## VIT_00s0304g00070 – PLAT domain-containing protein, Vitis vinifera [D7UE33]

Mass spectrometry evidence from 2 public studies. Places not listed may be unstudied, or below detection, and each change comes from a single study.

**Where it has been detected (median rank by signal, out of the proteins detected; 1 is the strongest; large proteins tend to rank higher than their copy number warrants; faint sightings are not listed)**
leaf petiole [rank 58 of 3900 (1 study)]
leaf petiole (Vitis vinifera with Grapevine red blotch virus) [rank 63 of 4000 (1 study)]
berry mesocarp [rank 130 of 1400 (1 study)]
leaf [rank 990 of 2300 (1 study)]
young leaf (Vitis vinifera with Grapevine red blotch virus) [rank 1200 of 2400 (1 study)]
leaf (Vitis vinifera with Grapevine red blotch virus) [rank 1400 of 2400 (1 study)]
young leaf [rank 1400 of 2400 (1 study)]